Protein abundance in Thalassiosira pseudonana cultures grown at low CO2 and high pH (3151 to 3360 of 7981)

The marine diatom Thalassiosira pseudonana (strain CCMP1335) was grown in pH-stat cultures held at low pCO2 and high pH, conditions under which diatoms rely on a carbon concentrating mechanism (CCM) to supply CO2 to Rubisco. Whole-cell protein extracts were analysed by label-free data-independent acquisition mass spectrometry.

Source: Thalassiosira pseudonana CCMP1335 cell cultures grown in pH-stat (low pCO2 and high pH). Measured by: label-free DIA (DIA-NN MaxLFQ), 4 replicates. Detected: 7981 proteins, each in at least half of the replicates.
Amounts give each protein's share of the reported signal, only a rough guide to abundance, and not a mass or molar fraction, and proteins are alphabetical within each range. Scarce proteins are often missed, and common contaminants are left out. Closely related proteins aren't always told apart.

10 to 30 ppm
gene,description
ACT5,Actin related protein centractin-like protein
APB3,Beta subunit of clathrin adaptor protein AP3
BAT1,Branched-chain amino acid aminotransferase
GALE1,UDP-glucose 4-epimerase
GGPS5,Geranylgeranyl diphosphate synthase
GGTA1,Protein farnesyltransferase/geranylgeranyltransferase type-1 subunit alpha
lhcA,Photosystem I light harvesting protein
Lhcr12,Fucoxanthin chlorophyll a/c protein
pab1,Poly-a binding protein
PYK4,Pyruvate kinase
THAPSDRAFT_1031,Uncharacterized protein
THAPSDRAFT_10339,MYND-type domain-containing protein
THAPSDRAFT_10440,C-CAP/cofactor C-like domain-containing protein
THAPSDRAFT_11111,TFIIS N-terminal domain-containing protein
THAPSDRAFT_1135,Uncharacterized protein
THAPSDRAFT_11438,Importin-7/11-like TPR repeats domain-containing protein
THAPSDRAFT_11576,Vacuolar protein sorting-associated protein 29
THAPSDRAFT_11943,Uncharacterized protein
THAPSDRAFT_11966,Thioesterase domain-containing protein
THAPSDRAFT_12063,Coiled-coil domain-containing protein 86
THAPSDRAFT_1280,F-box domain-containing protein
THAPSDRAFT_1620,Peptidase M50 domain-containing protein
THAPSDRAFT_16777,Serine aminopeptidase S33 domain-containing protein
THAPSDRAFT_17193,Phosphoglycerate mutase
THAPSDRAFT_174,Succinyl-CoA:3-ketoacid-coenzyme A transferase
THAPSDRAFT_1754,glutathione dehydrogenase (ascorbate)
THAPSDRAFT_18104,Adenine DNA glycosylase
THAPSDRAFT_1852,UBC core domain-containing protein
THAPSDRAFT_18991,RRM domain-containing protein
THAPSDRAFT_19289,Transcription factor CBF/NF-Y/archaeal histone domain-containing protein
THAPSDRAFT_1969,PPIase cyclophilin-type domain-containing protein
THAPSDRAFT_1995,Myb-like domain-containing protein
THAPSDRAFT_2024,non-specific serine/threonine protein kinase
THAPSDRAFT_20617,Bromo domain-containing protein
THAPSDRAFT_20696,Protein kinase domain-containing protein
THAPSDRAFT_20750,STI1 domain-containing protein
THAPSDRAFT_20804,CP12 domain-containing protein
THAPSDRAFT_2085,CAF1B/HIR1 beta-propeller domain-containing protein
THAPSDRAFT_20879,C3H1-type domain-containing protein
THAPSDRAFT_20963,Uncharacterized protein
THAPSDRAFT_20992,SET domain-containing protein
THAPSDRAFT_21067,NADPH-dependent FMN reductase-like domain-containing protein
THAPSDRAFT_21089,Inward rectifier potassium channel C-terminal domain-containing protein
THAPSDRAFT_21223,Uncharacterized protein
THAPSDRAFT_21346,GH26 domain-containing protein
THAPSDRAFT_21363,Small ribosomal subunit protein mS35 mitochondrial conserved domain-containing protein
THAPSDRAFT_21376,HIG1 domain-containing protein
THAPSDRAFT_21386,Expressed protein
THAPSDRAFT_21425,Uncharacterized protein
THAPSDRAFT_21432,AP2/ERF domain-containing protein
THAPSDRAFT_21604,Uncharacterized protein
THAPSDRAFT_21742,Exoribonuclease phosphorolytic domain-containing protein
THAPSDRAFT_21839,Symplekin C-terminal domain-containing protein
THAPSDRAFT_2186,Delta(14)-sterol reductase ERG24
THAPSDRAFT_21860,WW domain-containing protein
THAPSDRAFT_21868,Uncharacterized protein
THAPSDRAFT_22208,Aminotransferase class V domain-containing protein
THAPSDRAFT_22218,Uncharacterized protein
THAPSDRAFT_22307,Trafficking protein particle complex subunit
THAPSDRAFT_22359,Nucleoporin Nup54 alpha-helical domain-containing protein
THAPSDRAFT_22437,Beta-catenin-like protein 1 N-terminal domain-containing protein
THAPSDRAFT_22689,Chalcone isomerase domain-containing protein
THAPSDRAFT_22900,Phosphatidate cytidylyltransferase
THAPSDRAFT_22935,Uncharacterized protein
THAPSDRAFT_22967,PH domain-containing protein
THAPSDRAFT_23058,DNA polymerase delta small subunit
THAPSDRAFT_23275,Pyrroline-5-carboxylate reductase
THAPSDRAFT_23650,Smr domain-containing protein
THAPSDRAFT_23753,Uncharacterized protein
THAPSDRAFT_23894,Circumsporozoite protein
THAPSDRAFT_23966,Uncharacterized protein
THAPSDRAFT_23979,PHD-type domain-containing protein
THAPSDRAFT_24063,Orc1-like AAA ATPase domain-containing protein
THAPSDRAFT_24079,Uncharacterized protein
THAPSDRAFT_24082,Methyltransferase type 12 domain-containing protein
THAPSDRAFT_24235,ubiquitinyl hydrolase 1
THAPSDRAFT_24362,Uncharacterized protein
THAPSDRAFT_24363,Uncharacterized protein
THAPSDRAFT_24375,Procollagen-proline 4-dioxygenase
THAPSDRAFT_24376,C2 domain-containing protein
THAPSDRAFT_2441,Thymidylate kinase
THAPSDRAFT_2443,Uncharacterized protein
THAPSDRAFT_24601,Uncharacterized protein
THAPSDRAFT_24688,Uncharacterized protein
THAPSDRAFT_24768,Uncharacterized protein
THAPSDRAFT_24891,CW-type domain-containing protein
THAPSDRAFT_25024,SEP domain-containing protein
THAPSDRAFT_25183,Uncharacterized protein
THAPSDRAFT_25203,RRM domain-containing protein
THAPSDRAFT_25478,SLC26A/SulP transporter domain-containing protein
THAPSDRAFT_25491,Uncharacterized protein
THAPSDRAFT_2553,Enoyl reductase (ER) domain-containing protein
THAPSDRAFT_25767,Arb2 domain-containing protein
THAPSDRAFT_260891,Small nuclear ribonucleoprotein prp4
THAPSDRAFT_261024,Serine carboxypeptidase
THAPSDRAFT_261059,Uncharacterized protein
THAPSDRAFT_261201,Cwf15/Cwc15 cell cycle control protein
THAPSDRAFT_261261,ArfGAP
THAPSDRAFT_261567,Uncharacterized protein
THAPSDRAFT_262009,carbonic anhydrase
THAPSDRAFT_262034,Allantoicase-like protein
THAPSDRAFT_262157,Ubiquitin activating enzyme e1-like protein
THAPSDRAFT_262217,Disease resistance R13L4/SHOC-2-like LRR domain-containing protein
THAPSDRAFT_262242,AMP-dependent synthetase/ligase domain-containing protein
THAPSDRAFT_262283,4-coumarate-coa ligase
THAPSDRAFT_262572,Opine dehydrogenase domain-containing protein
THAPSDRAFT_262803,Syntaxin
THAPSDRAFT_26293,Malate synthase
THAPSDRAFT_262964,Probable thiamin biosynthetic enzyme
THAPSDRAFT_263034,WD40-repeat protein
THAPSDRAFT_263515,N-acetyltransferase domain-containing protein
THAPSDRAFT_263580,CSD domain-containing protein
THAPSDRAFT_264070,Signal recognition particle receptor subunit alpha homolog
THAPSDRAFT_264316,"Dihydroorotate dehydrogenase (quinone), mitochondrial"
THAPSDRAFT_264440,Mercuric reductase
THAPSDRAFT_264816,Mismatch repair protein MutS
THAPSDRAFT_26702,Phospholipid-transporting ATPase
THAPSDRAFT_2674,VWFA domain-containing protein
THAPSDRAFT_267971,Uncharacterized protein
THAPSDRAFT_268130,Uncharacterized protein
THAPSDRAFT_268232,Orc1-like AAA ATPase domain-containing protein
THAPSDRAFT_268270,Niemann-pick C type protein-like protein
THAPSDRAFT_268453,D-lactate dehydrogenase
THAPSDRAFT_268596,CCAAT-binding factor domain-containing protein
THAPSDRAFT_270306,Ribulose-phosphate 3-epimerase
THAPSDRAFT_2772,U3 small nucleolar RNA-associated protein 14
THAPSDRAFT_28025,DUF3641 domain-containing protein
THAPSDRAFT_3032,Uncharacterized protein
THAPSDRAFT_3107,AB hydrolase-1 domain-containing protein
THAPSDRAFT_31722,HMG box domain-containing protein
THAPSDRAFT_32003,SGNH hydrolase-type esterase domain-containing protein
THAPSDRAFT_32139,Protein phosphatase
THAPSDRAFT_32316,PPPDE domain-containing protein
THAPSDRAFT_3266,Uncharacterized protein
THAPSDRAFT_32760,"3',5'-cyclic amp phosphodiesterase"
THAPSDRAFT_33476,2-(3-amino-3-carboxypropyl)histidine synthase subunit 1
THAPSDRAFT_33883,Uncharacterized protein
THAPSDRAFT_33946,C2H2-type domain-containing protein
THAPSDRAFT_34203,DUF218 domain-containing protein
THAPSDRAFT_34826,C2H2-type domain-containing protein
THAPSDRAFT_3581,PPIase cyclophilin-type domain-containing protein
THAPSDRAFT_35855,Bacterial Pleckstrin homology domain-containing protein
THAPSDRAFT_36337,Vacuolar protein sorting-associated protein 35
THAPSDRAFT_3710,ADF-H domain-containing protein
THAPSDRAFT_37124,Uncharacterized protein
THAPSDRAFT_3845,Peptidase M41 domain-containing protein
THAPSDRAFT_3850,Uncharacterized protein
THAPSDRAFT_3854,Uncharacterized protein
THAPSDRAFT_38555,Kinesin motor protein-like protein
THAPSDRAFT_3868,NAD(P)-binding protein
THAPSDRAFT_3904,Uncharacterized protein
THAPSDRAFT_4040,Uncharacterized protein
THAPSDRAFT_40991,NEDD8-activating enzyme E1 regulatory subunit
THAPSDRAFT_41694,Sugar phosphate transporter domain-containing protein
THAPSDRAFT_42365,Structural maintenance of chromosomes protein
THAPSDRAFT_43128,Saccharopine dehydrogenase NADP binding domain-containing protein
THAPSDRAFT_4543,ZC3H15/TMA46 family C-terminal domain-containing protein
THAPSDRAFT_4569,Uncharacterized protein
THAPSDRAFT_4599,Uncharacterized protein
THAPSDRAFT_4709,mRNA 5'-phosphatase
THAPSDRAFT_4736,HMG box domain-containing protein
THAPSDRAFT_5007,Tetratricopeptide repeat protein 38
THAPSDRAFT_5035,Phosphoglycerate mutase
THAPSDRAFT_5066,Uncharacterized protein
THAPSDRAFT_5147,Uncharacterized protein
THAPSDRAFT_5197,Uncharacterized protein
THAPSDRAFT_5217,Uncharacterized protein
THAPSDRAFT_5334,Uncharacterized protein
THAPSDRAFT_5487,NAD-dependent epimerase/dehydratase domain-containing protein
THAPSDRAFT_5601,fructose-bisphosphatase
THAPSDRAFT_5605,Carbohydrate kinase PfkB domain-containing protein
THAPSDRAFT_5643,Transcriptional coactivator p15 (PC4) C-terminal domain-containing protein
THAPSDRAFT_6047,Oxidation resistance protein 1
THAPSDRAFT_6264,Prephenate/arogenate dehydrogenase domain-containing protein
THAPSDRAFT_6376,Proteasome assembly chaperone 3
THAPSDRAFT_6522,Sm protein F
THAPSDRAFT_6533,GPI transamidase subunit PIG-U
THAPSDRAFT_6537,glutathione-specific gamma-glutamylcyclotransferase
THAPSDRAFT_6586,Uncharacterized protein
THAPSDRAFT_7708,Cycloeucalenol cycloisomerase
THAPSDRAFT_8097,Prolyl 4-hydroxylase alpha subunit Fe(2+) 2OG dioxygenase domain-containing protein
THAPSDRAFT_8248,Type III effector HopPmaJ
THAPSDRAFT_8431,Uncharacterized protein
THAPSDRAFT_8844,Uncharacterized protein
THAPSDRAFT_9040,Elongator complex protein 3
THAPSDRAFT_9108,Uncharacterized protein
THAPSDRAFT_915,Uncharacterized protein
THAPSDRAFT_9189,Uncharacterized protein
THAPSDRAFT_9274,SET domain-containing protein
THAPSDRAFT_9587,Uncharacterized protein
THAPSDRAFT_976,Uncharacterized protein
THAPSDRAFT_9822,Uncharacterized protein
THAPS_10788,Methyltransferase FkbM domain-containing protein
THAPS_14417,Aminotransferase class I/classII large domain-containing protein
THAPS_23337,Ribosomal RNA-processing protein 7 C-terminal domain-containing protein
THAPS_23343,SAM domain-containing protein
THAPS_23462,Uncharacterized protein
THAPS_23544,HTH La-type RNA-binding domain-containing protein
THAPS_23550,Methyltransferase domain-containing protein
THAPS_23593,Uncharacterized protein
THAPS_25359,Elongator complex protein 5
THAPS_25378,Uncharacterized protein
THAPS_25438,Zn(2)-C6 fungal-type domain-containing protein
THAPS_263122,ABC1 atypical kinase-like domain-containing protein
THAPS_29013,Poly(A) polymerase
THAPS_42740,dCMP deaminase
THAPS_6743,Uncharacterized protein
THAPS_6848,Sulfotransferase domain-containing protein
THAPS_7256,DUF7495 domain-containing protein
TPP1,Mitochondrial inner membrane protease subunit